== Vacuolar protein sorting-associated protein 53 homolog (Vps53), Mus musculus [Q8CCB4] ==

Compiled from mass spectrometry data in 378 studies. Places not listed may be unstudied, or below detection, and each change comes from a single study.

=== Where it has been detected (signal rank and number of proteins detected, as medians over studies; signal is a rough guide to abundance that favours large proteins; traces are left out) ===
• visceral adipose tissue  #620 of 8700 (1 study)
• subcutaneous adipose tissue  #630 of 8700 (1 study)
• thalamus  #1200 of 8800 (1 study)
• ML-1 cells  #1200 of 7000 (1 study)
• N9 microglia  #1100 of 6300 (1 study)
• dorsal root ganglion  #1300 of 7900 (3 studies, 700 to 2100)
• NSC-34 cells  #1200 of 6300 (1 study)
• Th17 cells  #1200 of 6000 (1 study)
• cortical GFP-negative cells  #1300 of 4700 (1 study)
• prefrontal cortex  #1400 of 5600 (4 studies, 930 to 1700)
• cultured hippocampal neurons  #1300 of 4400 (1 study)
• cortical astrocytes  #1600 of 6500 (1 study)
• MH22a cells  #1600 of 6300 (1 study)
• primary neurons  #2000 of 9200 (1 study)
• embryo head  #1800 of 7400 (1 study)
• cortical neurons (Mus musculus with West Nile virus)  #1500 of 4800 (1 study)
• CGR8 cells  #1800 of 6000 (1 study)
• nucleus accumbens  #1400 of 3600 (2 studies, 1000 to 1800)
• MIN6 cells  #1800 of 5600 (2 studies, 1700 to 1900)
• B16-F10 cells  #2000 of 7400 (1 study)
• cortical neurons  #1800 of 5500 (6 studies, 1500 to 2800)
• mini-oocytes  #1900 of 6000 (1 study)
• forebrain  #2200 of 7600 (1 study)
• lymph node T cells  #2100 of 7000 (1 study)
• corpus callosum  #1800 of 5100 (2 studies, 1400 to 2300)
• hippocampal neurons  #2200 of 7300 (2 studies, 1700 to 2800)
• brain  #1900 of 5600 (37 studies, middle half 1200 to 2200)
• midbrain  #1900 of 5100 (1 study)
• brown adipose tissue  #1900 of 5400 (4 studies, 1100 to 4200)
• pancreas  #2300 of 7400 (2 studies, 1500 to 3100)
• striatum  #2100 of 5700 (7 studies, 990 to 2400)
• hippocampus  #1800 of 4500 (36 studies, middle half 1500 to 2200)
• preosteoclasts  #2100 of 5600 (1 study)
• fibroblasts  #2500 of 7900 (1 study)
• spinal cord  #2100 of 5300 (2 studies, 1800 to 2300)
• peripheral nerve  #1500 of 2900 (1 study)
• colon epithelial cells  #2200 of 5800 (4 studies, 1700 to 2700)
• spermatocytes  #2400 of 7000 (1 study)
• forebrain excitatory neurons  #2000 of 4700 (1 study)
• hippocampal graft (Homo sapiens with Mus musculus)  #2500 of 7600 (1 study)
• bone marrow-derived macrophages  #2300 of 6200 (8 studies, middle half 2200 to 2600)
• cortex  #2200 of 5400 (2 studies, 1800 to 2500)
• immortalized macrophages  #2100 of 4900 (1 study)
• dentate gyrus  #2100 of 4700 (1 study)
• activated splenocytes  #2100 of 5000 (1 study)
• liver sinusoidal endothelial cells  #2400 of 6500 (1 study)
• alveolar macrophages  #1900 of 4000 (1 study)
• frontal cortex  #2200 of 5400 (2 studies, 2200 to 2300)
• iKras PDAC cells  #2200 of 5100 (1 study)
• cerebral cortex  #2200 of 5000 (13 studies, middle half 1500 to 2500)
• B cells  #2600 of 6800 (2 studies, 2100 to 3000)
• blood progenitor cells  #2800 of 8300 (1 study)
• kidney  #2500 of 6600 (12 studies, middle half 2000 to 3900)
• hypothalamus  #2500 of 6200 (6 studies, 1900 to 3400)
• gastric epithelial cells  #2100 of 4400 (1 study)
• C2C12 cells  #2700 of 7200 (1 study)
• medial prefrontal cortex  #1600 of 2400 (1 study)
• B16 cells  #2400 of 5600 (1 study)
• podocytes  #2800 of 7400 (1 study)
• muscle stem cells  #2700 of 6900 (1 study)
• spinal cord macrophages  #3000 of 8400 (1 study)
• activated B cells  #2900 of 7800 (2 studies, 2700 to 3000)
• olfactory bulb  #2400 of 5200 (2 studies)
• hippocampal CA pyramidal cell layer  #2000 of 3800 (1 study)
• bEnd.3 cells  #2400 of 5300 (2 studies, 2200 to 2700)
• sciatic nerve  #2700 of 6700 (4 studies, 1700 to 3900)
• cultured microglia  #2800 of 7000 (1 study)
• embryonic fibroblasts  #2800 of 6700 (13 studies, middle half 2400 to 3700)
• AML cells  #2600 of 5600 (1 study)
• cerebellum  #2800 of 6600 (5 studies, 2000 to 4000)
• reticulocytes  #1700 of 2500 (1 study)
• ventral tegmental area  #2000 of 3200 (1 study)
• glomeruli  #3400 of 9700 (1 study)
• MutuDC cells  #2800 of 6400 (1 study)
• cortical cultures (Mus musculus with Human alphaherpesvirus 1)  #2200 of 4100 (1 study)
• pancreatic islets  #3000 of 7200 (4 studies, 1800 to 4000)
• spermatogonia  #3000 of 7300 (1 study)
• colon  #3200 of 8200 (4 studies, 2800 to 3800)
• pancreatic cancer organoids  #2500 of 5100 (1 study)
• heart  #2500 of 4800 (5 studies, 2000 to 4700)
• thoracic aorta  #3200 of 7900 (1 study)
• testis  #3100 of 7200 (5 studies, 1500 to 4200)
• intestinal epithelial cells  #3100 of 7300 (1 study)
• liver endothelial cells  #2300 of 4100 (1 study)
• brain endothelial cells  #2900 of 6400 (2 studies, 2300 to 3500)
• paw skin  #3100 of 6900 (2 studies, 2800 to 3300)
• neural retina  #2900 of 6200 (2 studies, 2900 to 3000)
• BV-2 cells  #2900 of 6200 (3 studies, 2800 to 4000)
• proximal colon  #2900 of 5900 (1 study)
• round spermatids  #3100 of 7000 (1 study)
• naive CD4+ T cells  #2400 of 4200 (2 studies, 2300 to 2600)
• retina  #2800 of 5400 (6 studies, 1500 to 4500)
• skeletal muscle  #3000 of 6100 (2 studies, 2400 to 3500)
• bone marrow neutrophils  #2500 of 4200 (1 study)
• microglia  #3100 of 6500 (6 studies, 2400 to 4400)
• gonadal white adipocytes  #3300 of 7600 (1 study)
• embryo  #2800 of 5400 (2 studies)
• cortical cultures  #2500 of 4200 (1 study)
• NIH-3T3 cells  #3200 of 6800 (3 studies, 3100 to 3900)
• somites  #3300 of 7500 (1 study)
• skin fibroblasts  #2800 of 5400 (1 study)
• oocytes  #2300 of 3600 (3 studies, 170 to 2500)
• immortalized bone marrow-derived macrophages  #2800 of 5100 (3 studies, 1800 to 3600)
• lung tumor  #2800 of 5000 (2 studies, 2600 to 2900)
• Hoxb8-derived macrophages  #2800 of 5100 (2 studies, 2600 to 3000)
• embryonic stem cells  #3100 of 6100 (11 studies, middle half 2900 to 3900)
• distal colon  #3000 of 6000 (1 study)
• cortico-hippocampal neurons  #2400 of 3800 (1 study)
• anterior presomitic mesoderm  #3400 of 7500 (1 study)
• liver  #3200 of 6400 (25 studies, middle half 2700 to 3600)
• Neuro-2a cells  #3400 of 7200 (2 studies, 2100 to 4600)
• posterior presomitic mesoderm  #3500 of 7400 (1 study)
• full-grown oocytes  #2500 of 3800 (2 studies, 2200 to 2800)
• embryonic cerebral cortex  #3200 of 6200 (2 studies, 2900 to 3500)
• splenic red pulp macrophages  #3300 of 6400 (1 study)
• activated CD4+ T cells  #2800 of 4800 (1 study)
• head  #3100 of 5800 (1 study)
• submandibular gland  #2500 of 3600 (1 study)
• neocortex  #3000 of 5100 (1 study)
• bone marrow inflammatory monocytes  #3400 of 6700 (1 study)
• MII oocytes  #3000 of 5200 (2 studies, 2700 to 3400)
• adipose tissue  #3400 of 6500 (1 study)
• colon (Mus musculus with Citrobacter rodentium)  #2900 of 4700 (1 study)
• lung fibroblasts  #3600 of 7100 (1 study)
• IMG microglial cells  #3700 of 7700 (2 studies, 3600 to 3900)
• heart left ventricle  #3000 of 5100 (2 studies, 2500 to 3600)
• ileum  #3300 of 6100 (1 study)
• dentate gyrus granule cell layer  #2600 of 3700 (1 study)
• CD8+ T cells  #3600 of 7100 (9 studies, middle half 3200 to 4200)
• late 1-cell embryo  #3100 of 5200 (2 studies, 2800 to 3400)
• small intestine  #3600 of 6900 (1 study)
• late 2-cell embryo  #3100 of 5200 (2 studies, 2800 to 3500)
• ovary  #3800 of 7900 (1 study)
• sublingual gland  #2700 of 3900 (1 study)
• lung  #3500 of 6500 (12 studies, middle half 2900 to 4000)
• spinal cord stem cell cultures  #3900 of 7700 (1 study)
• cardiomyocytes  #3400 of 5800 (2 studies)
• E0771 cells  #3500 of 6000 (1 study)
• LM3 cells  #3400 of 5800 (1 study)
• gastruloids  #3200 of 5000 (1 study)
• Hepa 1-6 cells  #3500 of 6100 (2 studies, 2400 to 4600)
• intestine  #4000 of 7800 (2 studies, 2600 to 5300)
• tenocytes  #3600 of 6200 (1 study)
• bone marrow monocytes  #3000 of 4200 (1 study)
• blastocyst  #3200 of 5100 (2 studies, 2500 to 4000)
• mIMCD3 cells  #3400 of 5400 (1 study)
• nucleus pulposus  #3000 of 4300 (1 study)
• peritoneal macrophages  #3800 of 6800 (1 study)
• lung adenocarcinoma cells  #3400 of 5500 (1 study)
• Ba/F3 cells  #3300 of 5300 (2 studies, 3300 to 3400)
• Paneth cells (Mus musculus with Salmonella enterica)  #3100 of 4600 (1 study)
• cytotoxic T cells  #3800 of 6700 (4 studies, 3500 to 4000)
• BMA3.1A7 cells  #3400 of 5500 (1 study)
• pericytes  #3300 of 5000 (1 study)
• spleen  #4200 of 8100 (7 studies, 1700 to 5100)
• RAW264.7 cells  #3400 of 5300 (3 studies, 2100 to 3400)
• Paneth cells  #3200 of 4600 (1 study)
• peritoneal mast cells  #3200 of 4700 (1 study)
• kidney tubules  #3700 of 6100 (2 studies, 3200 to 4200)
• jejunum  #4200 of 7600 (2 studies, 3800 to 4600)
• peritoneal exudate cells  #3300 of 4700 (1 study)
• CD4+ T cells  #4000 of 7100 (4 studies, 3600 to 4800)
• LLC cells  #3600 of 5500 (1 study)
• glomerulus  #4100 of 7400 (2 studies, 4100 to 4200)
• cancer-associated fibroblasts  #3600 of 5500 (1 study)
• Th2 cells  #4100 of 7200 (2 studies, 3700 to 4500)
• pancreatic cancer cells  #4100 of 7100 (1 study)
• T cells  #4200 of 7400 (1 study)
• pluripotent stem cells  #4200 of 7000 (1 study)
• spinal cord neural stem cells  #3700 of 5400 (1 study)
• kidney glomerulus  #4700 of 8800 (1 study)
• thymus  #4500 of 7900 (2 studies, 4200 to 4800)
• hepatocytes  #4500 of 7700 (2 studies, 3900 to 5100)
• colon epithelium (Mus musculus with Citrobacter rodentium)  #4100 of 6300 (1 study)
• J774A.1 cells  #4000 of 5900 (1 study)
• stomach  #4600 of 7700 (3 studies, 3000 to 5000)
• blood myeloid cells  #4100 of 6000 (1 study)
• γδT17 cells  #4200 of 6100 (1 study)
• epididymal white adipose tissue  #4500 of 6700 (2 studies, 4200 to 4700)
• forearm bone  #4400 of 6400 (1 study)
• large intestine  #4800 of 7300 (1 study)
• mast cells  #4600 of 6600 (1 study)

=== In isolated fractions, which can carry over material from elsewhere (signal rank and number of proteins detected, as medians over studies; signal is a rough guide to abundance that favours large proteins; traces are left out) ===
• lung, extracellular vesicles  #800 of 3600 (1 study)
• cerebral cortex, synaptoneurosomes  #1400 of 8600 (1 study)
• cerebral cortex, synaptosomes  #1600 of 8100 (1 study)
• hippocampus, cytosol  #1600 of 7800 (1 study)
• gonadal white adipocytes, culture medium  #1500 of 6900 (1 study)
• cerebral cortex, cytosol  #1700 of 8200 (1 study)
• hippocampus, synaptosomes  #1700 of 8100 (1 study)
• striatum, synaptosomes  #1700 of 7800 (1 study)
• bone marrow, membranes  #2200 of 8900 (1 study)
• bone marrow, cytoplasm  #2200 of 8000 (1 study)

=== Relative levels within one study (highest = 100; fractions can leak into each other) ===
• brain 100, kidney 60, liver 49
• dorsal spinal cord 100, dorsal root ganglion 92, sciatic nerve 73, paw skin 47

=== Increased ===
• membrane fraction of bone marrow cells from INR leukemic mice co-cultured with bone marrow endothelial cells | Compound 27 Elovl1 inhibitor (7 days) vs vehicle | 1.6x (n=3)
• CD8+ T cells from wild-type mice | CD3/CD28 stimulation for 48 h vs not stimulated, Foxk1 knockout | 1.5x (n=4)
• mouse embryonic fibroblasts and early iPSC colonies during reprogramming with Yamanaka factors | day 3 vs day 0 of reprogramming, CYLD-deficient | 1.8x (n=3)
• mouse embryonic stem cell-derived gastruloids | 120 h vs 0 h | 1.7x (n=3)
• heart tissue of mice | heterozygous Chchd10 mutant knock-in vs wild type | 1.8x (n=4)
• mouse kidney medullary (KM) cells | ethanol vs untreated, in wild-type cells | 2.6x (n=3)
• cytoplasmic fraction of livers from 3-month-old C57BL/6 mice | hepatocyte-specific Atg7 knockout vs control | 2.1x
• oocyte-like cells (mini-oocytes) induced in culture from mouse embryonic stem cells vs fully grown oocytes collected from ovaries of mice | 4F mini-oocytes (day 21) vs in vivo fully grown oocytes | 3.5x (n=3)
• oocyte-like cells (mini-oocytes) induced in culture from mouse embryonic stem cells vs fully grown oocytes collected from ovaries of mice | 8F mini-oocytes (day 21) vs in vivo fully grown oocytes | 2.7x (n=3)

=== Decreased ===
• EpCAM+ colonic epithelial cells sorted from distal colon of C57BL/6 mice | wild-type C. rodentium-attached cells (6 dpi) vs uninfected | 1.5x (n=3)
• EpCAM+ colonic epithelial cells sorted from distal colon of C57BL/6 mice | CRM12 C. rodentium-attached cells (6 dpi) vs uninfected | 1.6x (n=3)
• mouse embryonic fibroblasts and early iPSC colonies during reprogramming with Yamanaka factors | CYLD-deficient vs wild-type, day 3 of reprogramming | 1.6x (n=3)
• mouse embryonic fibroblasts and early iPSC colonies during reprogramming with Yamanaka factors | CYLD-deficient vs wild-type, day 4 of reprogramming | 1.7x (n=3)
• mouse embryonic stem cells (E14TG2a) differentiated towards epiblast-like cells | 48 h of epiblast-like cell induction vs untreated | 1.9x (n=4)
• mouse embryonic stem cells (E14TG2a) differentiated towards epiblast-like cells | 72 h of epiblast-like cell induction vs untreated | 1.7x (n=4)
• epiblast-like cells differentiated for 48 h from mouse J1 embryonic stem cells vs naive mouse J1 embryonic stem cells cultured in 2i/LIF | epiblast-like cells (48 h differentiation) vs naive embryonic stem cells, both wild type | 1.8x (n=3)
• cytoplasmic fraction of livers from 3-month-old C57BL/6 mice | p62 T352A knock-in vs p62 wild type, both with hepatocyte Atg7 knockout | 2.9x

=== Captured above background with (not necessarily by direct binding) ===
• Cplx4 peptide affinity purifications from detergent extracts of adult mouse retina | wild-type Cplx4 peptide pull-down vs SNARE-binding-deficient mutant Cplx4 peptide pull-down | 2.3x (n=6, technical repeats)

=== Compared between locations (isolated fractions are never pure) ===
• Mus musculus | brain capillary fraction vs whole brain lysate | 1.8x lower (n=4)
• Mus musculus | isolated brain endothelial cells vs full brain tissue | 3.3x lower (n=4)
• Mus musculus | kidney vs brain | 1.5x lower (n=2)
• Mus musculus | kidney vs brain | 1.7x lower (n=2)
• Mus musculus | liver vs brain | 1.7x lower (n=2)
• Mus musculus | liver vs brain | 2.1x lower (n=2)
• mouse neural stem cells | nucleus vs whole cell input | 1.6x lower (n=4)
• Mus musculus | pDC vs cDC1 | 1.9x higher (n=4)

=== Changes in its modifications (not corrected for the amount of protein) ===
• S381 phosphorylation (Q8CCB4): hippocampus of adult male C57BL/6N mice | pilocarpine-induced status epilepticus vs mock treatment, both 4 h after, diazepam given to both | 1.4x higher (n=4)